TCDM_02558, Cytoskeleton associated protein in Trypanosoma cruzi

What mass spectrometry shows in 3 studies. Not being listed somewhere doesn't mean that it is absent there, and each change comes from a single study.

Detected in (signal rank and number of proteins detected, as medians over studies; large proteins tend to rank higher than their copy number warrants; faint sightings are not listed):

* cultured cells: #710 of 3200 (3 studies, 160 to 820)

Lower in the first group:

* Trypanosoma cruzi Sylvio X10 metacyclic trypomastigotes purified from culture vs Trypanosoma cruzi Sylvio X10 epimastigotes from axenic culture | metacyclic trypomastigotes vs epimastigotes | 2.3× (n=4)
* Trypanosoma cruzi Sylvio X10 amastigotes purified from infected H9-C2 cardiomyocyte cultures vs Trypanosoma cruzi Sylvio X10 epimastigotes from axenic culture | amastigotes vs epimastigotes | 9.8× (n=4)
* Trypanosoma cruzi Sylvio X10 cell culture-derived trypomastigotes from infected H9-C2 cardiomyocyte cultures vs Trypanosoma cruzi Sylvio X10 epimastigotes from axenic culture | cell-derived trypomastigotes vs epimastigotes | 3.6× (n=4)